# sec-23 Protein transport protein SEC23, Caenorhabditis elegans

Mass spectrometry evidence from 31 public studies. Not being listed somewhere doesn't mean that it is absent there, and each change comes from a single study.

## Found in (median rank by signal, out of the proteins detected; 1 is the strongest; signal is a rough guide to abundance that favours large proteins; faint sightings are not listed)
- larva | rank 370 of 3300 (1 study)
- embryo | rank 350 of 1900 (1 study)
- dauer larva | rank 490 of 3100 (1 study)
- whole animal | rank 610 of 4700 (4 studies, 220 to 780)
- whole body | rank 720 of 3300 (8 studies, middle half 460 to 1100)
- young adult | rank 700 of 3000 (4 studies, 370 to 870)
- whole organism | rank 920 of 4100 (6 studies, 430 to 1100)
- L4 larva | rank 600 of 1700 (1 study)
- intestine | rank 810 of 2100 (1 study)
- adult worm | rank 820 of 2100 (1 study)
- whole worm | rank 720 of 1400 (1 study)
- gonad | rank 1100 of 2500 (1 study)

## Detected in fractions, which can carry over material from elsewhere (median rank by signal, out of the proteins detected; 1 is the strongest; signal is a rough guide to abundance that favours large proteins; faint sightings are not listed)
- whole-animal lysate, insoluble fraction | rank 250 of 2700 (1 study)
- whole-animal lysate, soluble fraction | rank 540 of 4000 (1 study)
- whole animal, insoluble fraction | rank 720 of 3900 (1 study)

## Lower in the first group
- whole adult C. elegans worms; day 5 vs day 1 of adulthood, wild type: 2-fold (n=4)
- whole adult C. elegans worms; day 15 vs day 1 of adulthood, wild type: 2.1-fold (n=4)

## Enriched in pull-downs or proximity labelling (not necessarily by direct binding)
- TurboID proximity-labelling pull-downs from adult Caenorhabditis elegans; TurboID::NPP-14 pull-down vs TurboID::PIE-1 3'UTR control: 3.4-fold (n=3)

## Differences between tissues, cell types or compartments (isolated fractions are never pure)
- Caenorhabditis elegans; gonad vs intestine, single-worm tissue: 1.9-fold lower (n=6)
- Caenorhabditis elegans; gonad vs intestine, tissue pooled from five worms: 1.6-fold lower (n=4)